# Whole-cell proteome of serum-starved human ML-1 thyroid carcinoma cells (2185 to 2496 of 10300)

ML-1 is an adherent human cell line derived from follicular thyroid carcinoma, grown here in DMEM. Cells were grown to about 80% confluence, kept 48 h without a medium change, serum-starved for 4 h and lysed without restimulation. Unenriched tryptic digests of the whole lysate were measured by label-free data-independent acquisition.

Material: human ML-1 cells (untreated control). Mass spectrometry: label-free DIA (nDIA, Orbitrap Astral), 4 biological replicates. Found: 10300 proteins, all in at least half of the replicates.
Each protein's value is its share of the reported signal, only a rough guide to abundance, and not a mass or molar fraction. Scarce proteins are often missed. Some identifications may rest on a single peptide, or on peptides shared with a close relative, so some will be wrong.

gene	abundance (ppm)
RRAS	68
CHD3	68
OSBPL10	68
CYBA	68
MMUT	68
CPD	68
CASP6	68
ATP1A3	68
CMAS	68
ADGRG1	68
VAPB	68
AKR7L	68
KYAT3	68
VAV2	68
COPS7A	68
PPP2R5C	68
GCA	68
ACY1	68
ARMC10	67
RBM12	67
RAB3GAP1	67
IMPDH1	67
PPP1CC	67
MRRF	67
FAF1	67
CDKN2AIP	67
LYPLA2	67
LANCL2	67
ARFGEF1	67
MRPS15	67
CFAP20	67
MAP10	67
PPIF	67
ILVBL	67
MAGED2	67
ALG5	67
SIGMAR1	67
PBDC1	67
GPX4	67
LRRFIP1	67
ECPAS	67
EPS15	67
GLIPR2	66
TMEM258	66
AKR1C3	66
MRPL24	66
CNOT9	66
L2HGDH	66
LRBA	66
ENSA	66
DDX41	66
BID	66
MRPL47	66
MEMO1	66
SEC63	66
SNAP23	66
PTK2	66
UBXN4	66
LDAH	66
LEMD2	66
DCPS	66
RAVER1	66
KRTCAP2	66
IL18	66
RBM28	66
MRPL22	66
ATF1	66
RPRD1A	66
NFS1	66
STAT6	66
NDUFA12	66
RANBP2	65
ILK	65
VPS25	65
ARPC1A	65
GALE	65
PEX14	65
NUP37	65
SGTB	65
HTRA2	65
NDUFAF3	65
MAGT1	65
NDUFB6	65
NFYB	65
ACTR3B	65
NDUFA11	65
SUPV3L1	65
ARHGAP18	65
HEBP2	65
BCS1L	65
CNIH4	65
DNAAF5	65
NAPG	65
PELP1	65
GMPPA	65
ECE1	65
ATP6AP1	65
RPE	65
GGT1	65
NCEH1	65
MRI1	65
STING1	65
DNAJB4	65
CLTB	64
OGT	64
RABIF	64
SELENOI	64
NTPCR	64
SLK	64
UQCC3	64
MRPL57	64
LNPK	64
OTUD6B	64
RABGGTA	64
LCLAT1	64
KDELR2	64
LOC102724159	64
TUBB2B	64
IER3IP1	64
NUP43	64
CHMP5	64
APOO	64
RPP30	64
S100A1	64
BMS1	64
CHD1L	64
UBE3C	64
SNX17	63
ADPRS	63
SH3GL1	63
MRPL23	63
UCHL3	63
RAB34	63
ALG2	63
PFN3	63
THOC2	63
MRPL41	63
SHMT1	63
MRPL3	63
IFIT2	63
PLCG1	63
PRPSAP2	63
APOE	63
IDH3G	63
NUDCD2	63
CALB1	63
PPFIBP1	63
SQOR	63
KLC1	63
ATP13A1	63
RMDN3	63
CDC27	63
USP15	63
PDS5A	63
ILKAP	62
NELFE	62
CCDC134	62
ELMOD2	62
UCHL5	62
NUP50	62
AAMP	62
SPTLC1	62
GTSF1	62
ADAM10	62
CMSS1	62
BYSL	62
LUC7L	62
CPSF7	62
AGR3	62
PLXNB2	62
RP2	62
ECHDC1	62
CNOT2	62
RBM10	62
CWF19L1	62
MRPL50	62
GLUL	61
DLG1	61
FOXK1	61
NOC3L	61
NCOA5	61
PTER	61
COQ9	61
ARHGEF1	61
HTRA1	61
KRT1	61
SERPINB7	61
OSBP	61
PPP6C	61
AP1S2	61
ERGIC2	61
SRC	61
PDIA5	61
HGH1	61
LAMB1	61
TMEM245	61
GTF2B	61
MRE11	61
GEMIN5	61
HSPA14	61
WDR36	61
TSG101	61
LSM8	61
SMARCC2	61
NUP214	61
RAB4A	61
MRPS28	61
ARMCX1	60
NDUFS7	60
RAD50	60
NOL11	60
NAT2	60
CDC42EP4	60
CD2AP	60
NOSIP	60
ELP1	60
MPI	60
AIDA	60
SNW1	60
NUBP1	60
GNA13	60
PPP4C	60
POP1	60
UBE2D1	60
NDUFC2	60
DPP7	60
ABHD11	60
UTP15	60
RDH14	60
LIN7A	60
AP3S1	60
ARL6IP4	59
EPB41L3	59
LACTB	59
MMTAG2	59
MRPL43	59
KPNA5	59
GFPT2	59
SPATS2L	59
VPS13C	59
IGF2BP3	59
NSA2	59
TUBG1	59
RAB3C	59
DHX30	59
NUDT9	59
C10orf67	59
ACAD9	59
PTDSS1	59
PUS7	59
SEC24A	59
NECTIN2	59
SPINT1	58
NMNAT1	58
IFI35	58
NAA10	58
AASDHPPT	58
TRIQK	58
ARL2BP	58
ADISSP	58
CFDP1	58
CA13	58
YTHDF2	58
YIF1B	58
DPM3	58
MAN2B1	58
VPS35L	58
RTF1	58
MAP4K4	58
CLIC2	58
ANKRD17	58
CLUH	58
RAB8A	58
SCO1	58
UTRN	58
MRPL15	57
PPP1R14B	57
MSTO1	57
SEH1L	57
VPS18	57
ARHGEF2	57
MMS19	57
TIMM23	57
ADD3	57
KRT35	57
ZC3H14	57
TNC	57
CSNK1A1	57
DPP9	57
GTF2F1	57
SNX27	57
CPT2	57
NUP160	57
WDR82	57
PITHD1	57
UQCC1	57
KGD4	57
CD151	57
HDDC2	57
TMTC3	57
ARMCX2	57
CSTF1	57
ATL2	57
GLA	57
SUPT5H	57
HSPA13	57
LIN7C	57
PAWR	57
STRN3	57
VPS16	57
PGM3	57
RPS29	56